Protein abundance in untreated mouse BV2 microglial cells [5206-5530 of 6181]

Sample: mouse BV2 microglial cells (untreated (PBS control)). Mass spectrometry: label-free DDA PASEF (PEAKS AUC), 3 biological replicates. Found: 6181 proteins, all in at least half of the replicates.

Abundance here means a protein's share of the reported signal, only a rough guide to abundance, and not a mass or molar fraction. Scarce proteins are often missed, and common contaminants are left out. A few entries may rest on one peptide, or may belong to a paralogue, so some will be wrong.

gene	abundance (ppm)
Ubr3	7
Dnajc17	7
Nos1	7
Tmem205	6.9
Dph7	6.9
Mgst3	6.9
Prkaa2	6.9
Fgfr1op2	6.9
Tatdn3	6.9
Mbip	6.9
Nme7	6.9
Pxk	6.9
Mapk9	6.8
Mettl5	6.8
Ssr3	6.8
Erlec1	6.8
Prkcq	6.8
Arrb1	6.8
Stard3	6.8
Stat5b	6.8
Timm17b	6.8
Lgalsl	6.8
Dpcd	6.8
Osbpl5	6.7
Pacsin1	6.7
Znf131	6.7
Pias1	6.7
Dusp22	6.7
Commd1	6.7
Taf9	6.7
Fam76b	6.7
Ptk6	6.7
Cd81	6.7
Cd28	6.7
Zfyve1	6.6
Trappc1	6.6
Cdk3	6.6
Cilk1	6.6
Tmem222	6.6
Grap	6.6
Arid4a	6.6
Wdr47	6.6
Psap	6.6
Kifap3	6.6
Mthfs	6.6
Pbx2	6.6
Actr6	6.6
Cd9	6.5
Gatc	6.5
Akirin2	6.5
Mettl6	6.5
Slbp	6.5
Mlx	6.5
Gna11	6.5
S100pbp	6.5
Armc10	6.5
Rgs14	6.5
Fam83h	6.5
Chid1	6.4
Abcb8	6.4
Mpp2	6.4
Tmem109	6.4
Dvl1	6.4
Tmed3	6.4
Wdr45b	6.4
Dhrs7	6.4
Cep152	6.4
Wasl	6.4
Cwc25	6.4
Sac3d1	6.4
Fbxw8	6.4
Csnk1d	6.4
Chac2	6.4
Chmp5	6.3
Myh14	6.3
Mtmr2	6.3
Cdc7	6.3
Ccdc117	6.3
Nab1	6.3
Dtnb	6.3
Lrp12	6.3
Mus81	6.3
Aldh1a2	6.3
Arl14ep	6.3
Arap3	6.3
Rpe	6.3
Tmem115	6.3
Spg11	6.3
Med14	6.2
Siae	6.2
Pef1	6.2
Uty	6.2
Pign	6.2
Scoc	6.2
Ndufb3	6.2
Rxrb	6.2
Als2	6.2
Nwd1	6.2
Pcgf2	6.2
Rtel1	6.2
Klc4	6.1
Rpp38	6.1
Cfl2	6.1
Atp6v0a2	6.1
Dpysl4	6.1
Wnk4	6.1
Smad1	6.1
Clk4	6.1
Plekhf1	6.1
Cyb5r2	6.1
Desi1	6.1
Vrk3	6.1
Bdp1	6
Gng12	6
Ralgapa1	6
Mknk1	6
Nat2	6
Lcmt2	6
Zdhhc3	6
Cutc	6
Katna1	6
Ier3ip1	6
Slc31a1	6
Acsl6	6
Zmym5	5.9
Ubac2	5.9
Pdrg1	5.9
Ccsmst1	5.9
Brawnin	5.9
Sgms2	5.9
Recql	5.9
Mrpl21	5.9
Resf1	5.9
Casp2	5.9
Sts	5.9
Surf1	5.9
Arfgef3	5.9
Hsd17b8	5.9
Phkg2	5.8
Slc27a1	5.8
Pgap1	5.8
Nck2	5.8
Wdr76	5.8
Pdcd4	5.8
Phf10	5.8
Chmp6	5.8
Sec14l2	5.8
Aph1a	5.8
Clcn7	5.8
Smarca2	5.8
Acd	5.8
Rbm15b	5.8
A1cf	5.8
Atf6	5.8
Ago3	5.8
Stom	5.8
Elp6	5.8
Dlg4	5.8
Mapk8	5.8
Slf2	5.7
Bckdhb	5.7
Pcbp3	5.7
Ano10	5.7
Vps72	5.7
Asf1b	5.7
Aspm	5.7
Jade2	5.7
Tmem161b	5.7
Gpam	5.7
Dock1	5.7
Ldlrap1	5.7
Atg101	5.6
Traf3ip3	5.6
Mad2l1	5.6
Uhrf2	5.6
Slc1a4	5.6
Fndc3b	5.6
Ska2	5.6
Hras	5.6
Man1a1	5.6
Sp110	5.6
Ranbp17	5.5
Cox10	5.5
Cd151	5.5
Zbtb33	5.5
Ppara	5.5
Plbd2	5.5
Usp40	5.5
Pias4	5.4
Wwox	5.4
Foxr1	5.4
S100a1	5.4
Rabgef1	5.4
Adgrg4	5.4
Znhit3	5.4
Selenoo	5.4
Scd1	5.4
Ppp4c	5.4
Polr3h	5.4
Abhd10	5.4
Necap2	5.4
Mrpl51	5.4
Slf1	5.4
Dgkb	5.4
Ptpn9	5.3
Pitpnm1	5.3
Ugt1a9	5.3
Lipt1	5.3
Arl11	5.3
Thap4	5.3
Tango2	5.3
Gmnn	5.3
Mon1a	5.3
Ehbp1	5.2
Ppp2r3c	5.2
Pcbd2	5.2
Krtcap2	5.2
Nudt19	5.2
Raf1	5.2
R3hdm2	5.2
Mlf2	5.2
Slc12a4	5.2
Hars2	5.2
Nmnat1	5.2
Myo1a	5.2
Acad8	5.2
Fbxo5	5.1
Pcyox1l	5.1
Zdhhc13	5.1
Nfat5	5.1
Ndufaf6	5.1
Cenpi	5.1
Iap	5.1
Rsl24d1	5.1
D1Pas1	5.1
Acot3	5.1
Slc25a46	5.1
Alg3	5.1
Aste1	5.1
Kat8	5.1
Rpap2	5.1
Snx30	5.1
Pfkfb2	5
Exo1	5
Mafg	5
Klhdc2	5
Auh	5
Mpnd	5
Glce	5
Frmpd1	5
Akt3	5
Slc35f6	5
Vps26c	5
Cdkn1a	5
N4bp2l2	5
Atp6v1e2	5
Cln5	5
Znf48	5
Uckl1	5
Fut8	5
Ptp4a1	5
Paxip1	5
Lrrc8c	5
Usp16	5
Ticrr	4.9
Tnfaip3	4.9
Osbpl3	4.9
Rnaseh1	4.9
Pex10	4.9
Pacs2	4.9
Snupn	4.9
Tubgcp5	4.9
Atpaf1	4.9
Ect2	4.9
Msrb2	4.9
Cep135	4.9
Ube2e2	4.9
Gramd4	4.9
Kif5c	4.8
Oma1	4.8
Snx24	4.8
Irf7	4.8
Fam133b	4.8
Exd2	4.8
Zc3h3	4.8
Golga7	4.8
Tmem68	4.8
Grk5	4.8
Agpat1	4.8
Lonrf3	4.8
Gpn3	4.8
Mex3d	4.8
Rnf126	4.8
Cmc2	4.8
Fez2	4.8
Ubl3	4.8
Abhd14a	4.8
Katnb1	4.8
Trpc4ap	4.7
Rufy2	4.7
Ap2s1	4.7
Cyb561d2	4.7
Taf1	4.7
Armc1	4.7
Adh7	4.7
Nr2c1	4.7
Actb	4.7
Ppcs	4.7
Mmtag2	4.6
Galnt3	4.6
Narf	4.6
Rin2	4.6
Gamt	4.6
Alg6	4.6
Kdm5c	4.6
Cenpp	4.6
Cdk17	4.6
Spryd4	4.6
Ap5b1	4.6
Brwd1	4.6
Dctd	4.6
Pofut2	4.6
Ppm1d	4.6
Mtmr9	4.6
Osbpl1a	4.6